TG 17:0_36:4

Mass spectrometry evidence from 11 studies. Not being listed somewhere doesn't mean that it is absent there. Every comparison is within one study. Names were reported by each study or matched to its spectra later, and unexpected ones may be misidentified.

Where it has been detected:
- blood plasma (Homo sapiens) [4 studies]
- blood serum (Homo sapiens) [1 study]
- umbilical cord blood plasma (Homo sapiens) [1 study]
- MCF-7 cells (Homo sapiens) [1 study]
- T-47D cells (Homo sapiens) [1 study]
- blood plasma (Mus musculus) [1 study]
- liver (Mus musculus) [1 study]
- liver (Rattus norvegicus) [1 study]

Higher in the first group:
- plasma of mice bearing A375 human melanoma xenografts; long-chain triglyceride ketogenic diet vs control diet: 2.5-fold (n=11)
- plasma of mice bearing A375 human melanoma xenografts; LCT-MCT ketogenic diet vs control diet: 2.3-fold (n=10)
- plasma of mice bearing WM3000 human melanoma xenografts; long-chain triglyceride ketogenic diet vs control diet: 2.1-fold (n=12)
- plasma of mice bearing WM3000 human melanoma xenografts; LCT-MCT ketogenic diet vs control diet: 2.4-fold (n=12); this study has 4 more such comparisons
- bone marrow-derived macrophages from male C57BL/6J mice; TLR2 ligand (48 h) vs no ligand, both preloaded with acetylated LDL: 1.6-fold (n=4)
- bone marrow-derived macrophages from male C57BL/6J mice; TLR3 ligand (48 h) vs no ligand, both preloaded with acetylated LDL: 4.4-fold (n=4)
- bone marrow-derived macrophages from male C57BL/6J mice; TLR4 ligand (48 h) vs no ligand, both preloaded with acetylated LDL: 10-fold (n=4)
- bone marrow-derived macrophages from male C57BL/6J mice; TLR7 ligand (48 h) vs no ligand, both preloaded with acetylated LDL: 7.2-fold (n=4)
- bone marrow-derived macrophages from male C57BL/6J mice; TLR9 ligand (48 h) vs no ligand, both preloaded with acetylated LDL: 1.9-fold (n=4)
- bone marrow-derived macrophages differentiated in culture from C57BL/6J mice; TLR3 ligand (48 h) vs untreated: 6.6-fold (n=4)
- bone marrow-derived macrophages differentiated in culture from C57BL/6J mice; TLR4 ligand (48 h) vs untreated: 4.7-fold (n=4)
- human MCF-7 breast cancer cells; giredestrant (1 nM, 7 days) vs DMSO: 1.9-fold (n=4)
- human MCF-7 breast cancer cells; giredestrant plus palbociclib (7 days) vs DMSO: 3.8-fold (n=4)
- human T-47D breast cancer cells; giredestrant (1 nM, 7 days) vs DMSO: 2.2-fold (n=4)
- human T-47D breast cancer cells; palbociclib (200 nM, 7 days) vs DMSO: 1.7-fold (n=4)
- human T-47D breast cancer cells; giredestrant plus palbociclib (7 days) vs DMSO: 2.6-fold (n=4)

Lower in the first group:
- liver of adult male mice; chronic 10% CCl4 vs olive oil control: 2.9-fold (n=6)